## Sams S-adenosylmethionine synthase, Drosophila melanogaster [P40320]

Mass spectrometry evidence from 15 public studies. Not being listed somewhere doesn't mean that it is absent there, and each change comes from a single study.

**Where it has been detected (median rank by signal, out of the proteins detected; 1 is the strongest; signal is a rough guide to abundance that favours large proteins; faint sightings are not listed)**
• S2 cells; #280 of 1400 (1 study)
• S2 cells (Drosophila melanogaster with Cricket paralysis virus); #290 of 1400 (1 study)
• S2R+ cells; #620 of 4200 (1 study)
• prepupa; #1000 of 6900 (1 study)
• embryo; #510 of 1600 (1 study)
• larva; #1000 of 5100 (2 studies, 900 to 1100)
• preblastoderm embryo extract; #770 of 2500 (1 study)
• whole body; #1200 of 4900 (2 studies, 900 to 1400)
• head; #1200 of 4600 (4 studies, 460 to 2100)
• flight muscle; #900 of 2200 (1 study)
• male accessory gland; #810 of 1600 (1 study)
• testis; #2400 of 5700 (1 study)

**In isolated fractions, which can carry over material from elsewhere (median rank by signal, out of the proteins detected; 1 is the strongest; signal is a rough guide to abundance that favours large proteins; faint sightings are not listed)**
• L2-4 cells, cytoplasm; #190 of 3300 (1 study)
• L2-4 cells, membranes; #350 of 3900 (1 study)
• L2-4 cells, soluble nuclear extract; #460 of 3800 (1 study)
• L2-4 cells, chromatin; #550 of 3400 (1 study)

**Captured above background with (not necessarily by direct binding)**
• Myc-GFP-Hakai long pull-down vs Myc-GFP alone — GFP-trap pull-downs from Drosophila S2R+ cells — 2.3-fold (n=2)
• Myc-GFP-Hakai short pull-down vs Myc-GFP alone — GFP-trap pull-downs from Drosophila S2R+ cells — 2.1-fold (n=2)